# SLC3A2 (Solute carrier family 3 member 2), Canis lupus

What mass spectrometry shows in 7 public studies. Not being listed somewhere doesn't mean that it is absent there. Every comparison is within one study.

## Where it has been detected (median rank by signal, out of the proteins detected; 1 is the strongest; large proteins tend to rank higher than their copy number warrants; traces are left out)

• cerebrospinal fluid	rank 450 of 1000 (1 study)
• SI-6 cells (Canis lupus familiaris with Influenza A virus)	rank 740 of 1300 (1 study)
• MDCK cells (Canis lupus familiaris with Influenza A virus)	rank 800 of 1300 (1 study)
• mammary tumor	rank 1100 of 2000 (1 study)
• endothelial colony-forming cells	rank 2200 of 7200 (1 study)

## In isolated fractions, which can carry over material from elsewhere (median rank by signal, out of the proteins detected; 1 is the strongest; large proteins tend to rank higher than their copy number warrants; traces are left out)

• dog uterine stromal cells, extracellular vesicles	rank 48 of 2200 (1 study)
• duodenum, mucus	rank 200 of 3300 (1 study)
• jejunum, mucus	rank 220 of 3500 (1 study)
• cerebrospinal fluid, extracellular vesicles	rank 240 of 1300 (1 study)
• ileum, mucus	rank 450 of 3100 (1 study)

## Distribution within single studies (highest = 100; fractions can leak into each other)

• duodenum mucus 100, jejunum mucus 75, ileum mucus 31, stomach mucus 7, down to distal colon mucus 3

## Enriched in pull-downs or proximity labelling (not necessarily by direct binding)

• claudin 10b pull-down vs GFP alone [anti-GFP pull-downs from MDCK-C7 cells expressing tagged human claudins or GFP]: 2.5× (n=4)
• claudin 12 pull-down vs GFP alone [anti-GFP pull-downs from MDCK-C7 cells expressing tagged human claudins or GFP]: 3.9× (n=4)
• claudin 14 pull-down vs GFP alone [anti-GFP pull-downs from MDCK-C7 cells expressing tagged human claudins or GFP]: 3.5× (n=4)
• claudin 5 pull-down vs GFP alone [anti-GFP pull-downs from MDCK-C7 cells expressing tagged human claudins or GFP]: 2.3× (n=4)

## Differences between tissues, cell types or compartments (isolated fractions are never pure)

• SEC fraction 3 (EV-enriched) vs intact CSF [pooled cerebrospinal fluid from dogs]: 6.4× higher (n=3)
• SEC fraction 3 vs SEC fraction 4 [pooled cerebrospinal fluid from dogs]: 2.7× higher (n=3)
• SEC fraction 3 vs SEC fraction 5 [pooled cerebrospinal fluid from dogs]: 6.1× higher (n=3)
• proximal colon vs jejunum [gastrointestinal mucus from dogs]: 21× lower (n=2)